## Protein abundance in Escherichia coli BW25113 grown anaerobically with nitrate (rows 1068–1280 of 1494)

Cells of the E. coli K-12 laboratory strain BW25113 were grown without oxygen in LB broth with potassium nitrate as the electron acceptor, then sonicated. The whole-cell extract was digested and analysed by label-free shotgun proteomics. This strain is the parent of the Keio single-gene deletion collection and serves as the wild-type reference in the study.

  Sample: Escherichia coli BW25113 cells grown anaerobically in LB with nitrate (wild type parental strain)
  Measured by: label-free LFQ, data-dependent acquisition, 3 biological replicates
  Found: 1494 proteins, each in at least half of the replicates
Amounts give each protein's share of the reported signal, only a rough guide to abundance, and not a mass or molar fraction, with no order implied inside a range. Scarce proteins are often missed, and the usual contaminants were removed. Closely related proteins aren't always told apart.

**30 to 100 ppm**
Shikimate dehydrogenase (NADP(+)) (aroE) [P15770]; Valine--pyruvate aminotransferase (avtA) [P09053]; Outer membrane protein assembly factor BamB (bamB) [P77774]; Outer membrane lipoprotein Blc (blc) [P0A901]; Cyclopropane-fatty-acyl-phospholipid synthase (cfa) [P0A9H7]; Iron-sulfur cluster assembly protein CyaY (cyaY) [P27838]; Cytochrome bd-I ubiquinol oxidase subunit 2 (cydB) [P0ABK2]; Siroheme synthase (cysG) [P0AEA8]; Probable acyltransferase FabY (fabY) [P0ADQ2]; Dihydrofolate reductase (folA) [P0ABQ4]; Fumarate hydratase class II (fumC) [P05042]; 1,4-alpha-glucan branching enzyme GlgB (glgB) [P07762]; Phosphoglycolate phosphatase (gph) [P32662]; Guanosine-inosine kinase (gsk) [P0AEW6]; Maltose/maltodextrin import ATP-binding protein MalK (malK) [P68187]; Isochorismate synthase MenF (menF) [P38051]; tRNA 5-methylaminomethyl-2-thiouridine biosynthesis bifunctional protein MnmC (mnmC) [P77182]; ATP-dependent lipid A-core flippase (msbA) [P60752].
Nitrate/nitrite response regulator protein NarP (narP) [P31802]; Phosphate starvation-inducible protein PsiF (psiF) [P0AFM4]; Ribosomal RNA large subunit methyltransferase M (rlmM) [P0ADR6]; Ribosomal RNA small subunit methyltransferase G (rsmG) [P0A6U5]; Ribosomal RNA small subunit methyltransferase I (rsmI) [P67087]; Protein SseB (sseB) [P0AFZ1]; Methyl-accepting chemotaxis protein II (tar) [P07017]; Outer membrane protein TolC (tolC) [P02930]; tRNA threonylcarbamoyladenosine biosynthesis protein TsaE (tsaE) [P0AF67]; 3-demethoxyubiquinol 3-hydroxylase (ubiF) [P75728]; Uncharacterized ABC transporter ATP-binding protein YadG (yadG) [P36879]; Cys-tRNA(Pro)/Cys-tRNA(Cys) deacylase YbaK (ybaK) [P0AAR3]; Esterase YbfF (ybfF) [P75736]; Pyridoxal phosphate phosphatase YbhA (ybhA) [P21829]; Uncharacterized protein YbjD (ybjD) [P75828]; Acyl-CoA thioester hydrolase YciA (yciA) [P0A8Z0]; Zinc chaperone YeiR (yeiR) [P33030]; Uncharacterized protein YggL (yggL) [P38521].
Pyridoxal phosphate phosphatase YigL (yigL) [P27848]; HTH-type transcriptional regulator YjdC (yjdC) [P0ACU7]; Protein YnjB (ynjB) [P76223]; Flavodoxin YqcA (yqcA) [P65367]; Transcriptional regulator YqjI (yqjI) [P64588].

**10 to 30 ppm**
Alanine racemase, biosynthetic (alr) [P0A6B4]; D-allose-binding periplasmic protein (alsB) [P39265]; Anhydro-N-acetylmuramic acid kinase (anmK) [P77570]; L-asparaginase 1 (ansA) [P0A962]; L-arabinose-binding periplasmic protein (araF) [P02924]; HTH-type transcriptional regulator ArgP (argP) [P0A8S1]; 3-dehydroquinate dehydratase (aroD) [P05194]; Phospho-2-dehydro-3-deoxyheptonate aldolase, Trp-sensitive (aroH) [P00887]; Arginine transport ATP-binding protein ArtP (artP) [P0AAF6].
ATP synthase subunit c (atpE) [P68699]; Transcriptional regulatory protein BaeR (baeR) [P69228]; Betaine aldehyde dehydrogenase (betB) [P17445]; Transcriptional regulatory protein BtsR (btsR) [P0AFT5]; Multifunctional CCA protein (cca) [P06961]; PTS system N,N'-diacetylchitobiose-specific EIIB component (chbB) [P69795]; Cardiolipin synthase A (clsA) [P0A6H8]; tRNA U34 carboxymethyltransferase (cmoB) [P76291]; OriC-binding nucleoid-associated protein (cnu) [P64467].
Phosphopantetheine adenylyltransferase (coaD) [P0A6I6]; NAD-dependent protein deacylase (cobB) [P75960]; Magnesium transport protein CorA (corA) [P0ABI4]; 3',5'-cyclic adenosine monophosphate phosphodiesterase CpdA (cpdA) [P0AEW4]; Sulfur acceptor protein CsdE (csdE) [P0AGF2]; PF03932 family protein CutC (cutC) [P67826]; Cysteine synthase B (cysM) [P16703]; HTH-type transcriptional repressor CytR (cytR) [P0ACN7]; Alanine racemase, catabolic (dadX) [P29012].
Succinyl-diaminopimelate desuccinylase (dapE) [P0AED7]; Diaminopimelate epimerase (dapF) [P0A6K1]; Aerobic C4-dicarboxylate transport protein (dctA) [P0A830]; D-cysteine desulfhydrase (dcyD) [P76316]; DnaA initiator-associating protein DiaA (diaA) [P66817]; Replicative DNA helicase DnaB (dnaB) [P0ACB0]; DNA polymerase III subunit tau (dnaX) [P06710]; Elongation factor P--(R)-beta-lysine ligase (epmA) [P0A8N7]; DNA-binding transcriptional activator EvgA (evgA) [P0ACZ4].
Exu regulon transcriptional regulator (exuR) [P0ACL2]; Formate dehydrogenase H (fdhF) [P07658]; Formate dehydrogenase-O iron-sulfur subunit (fdoH) [P0AAJ5]; Ferric enterobactin-binding periplasmic protein FepB (fepB) [P0AEL6]; Flagellar L-ring protein (flgH) [P0A6S0]; Negative regulator of flagellin synthesis (flgM) [P0AEM4]; RNA polymerase sigma factor FliA (fliA) [P0AEM6]; Dihydroneopterin triphosphate 2'-epimerase (folX) [P0AC19]; Flavodoxin/ferredoxin--NADP reductase (fpr) [P28861].
Transcriptional repressor FrmR (frmR) [P0AAP3]; Fructose-6-phosphate aldolase 1 (fsaA) [P78055]; Cell division protein FtsN (ftsN) [P29131]; Cell division protein FtsP (ftsP) [P26648]; NADP-specific glutamate dehydrogenase (gdhA) [P00370]; Endoribonuclease antitoxin GhoS (ghoS) [P0AF61]; Glycerol-3-phosphate regulon repressor (glpR) [P0ACL0]; D-glycero-beta-D-manno-heptose-1,7-bisphosphate 7-phosphatase (gmhB) [P63228]; Guanosine-5'-triphosphate,3'-diphosphate pyrophosphatase (gppA) [P25552].
Protein HdeD (hdeD) [P0AET5]; High frequency lysogenization protein HflD (hflD) [P25746]; Histidinol-phosphate aminotransferase (hisC) [P06986]; Histidinol dehydrogenase (hisD) [P06988]; Hexitol phosphatase A (hxpA) [P77625]; Acid stress protein IbaG (ibaG) [P0A9W6]; Dihydroxy-acid dehydratase (ilvD) [P05791]; Farnesyl diphosphate synthase (ispA) [P22939]; Uncharacterized tRNA/rRNA methyltransferase LasT (lasT) [P37005].
Murein tetrapeptide carboxypeptidase (ldcA) [P76008]; Constitutive lysine decarboxylase (ldcC) [P52095]; Lipoprotein-releasing system ATP-binding protein LolD (lolD) [P75957]; Lipoate-protein ligase A (lplA) [P32099]; Penicillin-binding protein activator LpoA (lpoA) [P45464]; Penicillin-binding protein activator LpoB (lpoB) [P0AB38]; LPS-assembly lipoprotein LptE (lptE) [P0ADC1]; Fructokinase (mak) [P23917]; 4-alpha-glucanotransferase (malQ) [P15977].
Protein MalY (malY) [P23256]; Macrodomain Ter protein (matP) [P0A8N0]; Glucans biosynthesis protein D (mdoD) [P40120]; Glucans biosynthesis glucosyltransferase H (mdoH) [P62517]; Methionine import ATP-binding protein MetN (metN) [P30750]; MltA-interacting protein (mipA) [P0A908]; Molybdopterin-synthase adenylyltransferase (moeB) [P12282]; Penicillin-binding protein 1B (mrcB) [P02919]; Type IV methyl-directed restriction enzyme EcoKMrr (mrr) [P24202].
Mlc titration factor A (mtfA) [P76346]; Chromosome partition protein MukF (mukF) [P60293]; UDP-N-acetylglucosamine--N-acetylmuramyl-(pentapeptide) pyrophosphoryl-undecaprenol N-acetylglucosamine transferase (murG) [P17443]; HTH-type transcriptional repressor NanR (nanR) [P0A8W0]; Nitrate/nitrite sensor protein NarX (narX) [P0AFA2]; ADP compounds hydrolase NudE (nudE) [P45799]; Phosphatase NudJ (nudJ) [P0AEI6]; NADH-quinone oxidoreductase subunit A (nuoA) [P0AFC3]; NADH-quinone oxidoreductase subunit L (nuoL) [P33607].
Protease 7 (ompT) [P09169]; Outer membrane protein X (ompX) [P0A917]; 2-dehydropantoate 2-reductase (panE) [P0A9J4]; 4-hydroxythreonine-4-phosphate dehydrogenase (pdxA) [P19624]; Phosphate-specific transport system accessory protein PhoU (phoU) [P0A9K7]; 1-acyl-sn-glycerol-3-phosphate acyltransferase (plsC) [P26647]; Peptidyl-prolyl cis-trans isomerase C (ppiC) [P0A9L5]; Antitoxin PrlF (prlF) [P15373]; Phosphate-binding protein PstS (pstS) [P0AG82].
Protease 3 (ptrA) [P05458]; Dihydroorotate dehydrogenase (quinone) (pyrD) [P0A7E1]; Protein QmcA (qmcA) [P0AA53]; dTDP-glucose 4,6-dehydratase 2 (rffG) [P27830]; Bifunctional riboflavin kinase/FMN adenylyltransferase (ribF) [P0AG40]; 23S rRNA (guanine(745)-N(1))-methyltransferase (rlmA) [P36999]; Ribonuclease P protein component (rnpA) [P0A7Y8]; Ribonuclease T (rnt) [P30014]; ECF RNA polymerase sigma-E factor (rpoE) [P0AGB6].
RNA polymerase sigma-54 factor (rpoN) [P24255]; Sigma-E factor regulatory protein RseB (rseB) [P0AFX9]; Ribosomal RNA small subunit methyltransferase E (rsmE) [P0AGL7]; Ion-translocating oxidoreductase complex subunit C (rsxC) [P77611]; Holliday junction branch migration complex subunit RuvA (ruvA) [P0A809]; Succinate semialdehyde dehydrogenase [NAD(P)+] Sad (sad) [P76149]; DNA gyrase inhibitor (sbmC) [P33012]; Serine transporter SdaC (sdaC) [P0AAD6]; Protein translocase subunit SecE (secE) [P0AG96].
Protein SlyX (slyX) [P0A8R4]; Bifunctional (p)ppGpp synthase/hydrolase SpoT (spoT) [P0AG24]; PTS system glucitol/sorbitol-specific EIIB component (srlE) [P56580]; 5'/3'-nucleotidase SurE (surE) [P0A840]; Threonine/serine transporter TdcC (tdcC) [P0AAD8]; Thiamine-binding periplasmic protein (thiB) [P31550]; Homoserine kinase (thrB) [P00547]; Tol-Pal system protein TolQ (tolQ) [P0ABU9]; tRNA/tmRNA (uracil-C(5))-methyltransferase (trmA) [P23003].
tRNA (guanine-N(1)-)-methyltransferase (trmD) [P0A873]; Tryptophan synthase alpha chain (trpA) [P0A877]; Tryptophan synthase beta chain (trpB) [P0A879]; Thioredoxin 2 (trxC) [P0AGG4]; tRNA threonylcarbamoyladenosine biosynthesis protein TsaB (tsaB) [P76256]; Threonylcarbamoyl-AMP synthase (tsaC) [P45748]; Methyl-accepting chemotaxis protein I (tsr) [P02942]; Sulfur carrier protein TusA (tusA) [P0A890]; 2-octaprenyl-6-methoxyphenol hydroxylase (ubiH) [P25534].
Beta-glucuronidase (uidA) [P05804]; Lipopolysaccharide heptosyltransferase 2 (waaF) [P37692]; Uncharacterized protein YaeQ (yaeQ) [P0AA97]; Uncharacterized HTH-type transcriptional regulator YafC (yafC) [P30864]; UPF0294 protein YafD (yafD) [P0A8U2]; Putative glutamine amidotransferase YafJ (yafJ) [Q47147]; Uncharacterized protein YaiL (yaiL) [P51024]; Putative acyl-CoA thioester hydrolase YbhC (ybhC) [P46130]; Uncharacterized protein YbjX (ybjX) [P75829].
Uncharacterized protein YcbJ (ycbJ) [P0AB03]; Uncharacterized protein YcbX (ycbX) [P75863]; Probable phosphatase YcdX (ycdX) [P75914]; Uncharacterized lipoprotein YceB (yceB) [P0AB26]; Uncharacterized protein YcgB (ycgB) [P29013]; Oxaloacetate tautomerase YcgM (ycgM) [P76004]; UPF0225 protein YchJ (ychJ) [P37052]; Protein YdcF (ydcF) [P34209]; Uncharacterized protein YdiZ (ydiZ) [P64479].
Uncharacterized HTH-type transcriptional regulator YdjF (ydjF) [P77721]; Uncharacterized protein YebY (yebY) [P64506]; Uncharacterized protein YecF (yecF) [P0AD07]; Protein YecM (yecM) [P52007]; Putative sulfur carrier protein YedF (yedF) [P0AA31]; Uncharacterized protein YehS (yehS) [P33355]; Glycine betaine-binding protein YehZ (yehZ) [P33362]; Epimerase family protein YfcH (yfcH) [P77775]; Uncharacterized protein YfcL (yfcL) [P64540].
Uncharacterized protein YfgJ (yfgJ) [P76575]; Uncharacterized lipoprotein YgdI (ygdI) [P65292]; Protein/nucleic acid deglycase 2 (yhbO) [P45470]; Luciferase-like monooxygenase (yhbW) [P0ADV5]; Uncharacterized protein YhiI (yhiI) [P37626]; Uncharacterized protein YjdJ (yjdJ) [P39274]; Zinc chaperone YjiA (yjiA) [P24203]; O-acetyl-ADP-ribose deacetylase (ymdB) [P0A8D6]; UPF0482 protein YnfB (ynfB) [P76170].
Zinc uptake regulation protein (zur) [P0AC51].